## Phenylalanyl-tRNA synthetase beta chain (MGAL_10B012203) in Mytilus galloprovincialis [A0A8B6DZJ3]

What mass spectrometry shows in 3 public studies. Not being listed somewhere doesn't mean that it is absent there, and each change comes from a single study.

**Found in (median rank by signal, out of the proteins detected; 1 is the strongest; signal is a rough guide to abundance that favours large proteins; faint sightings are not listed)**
gill — no. 510 of 3600 (1 study)
hemocytes — no. 470 of 1100 (1 study)
oocytes — no. 1800 of 2700 (1 study)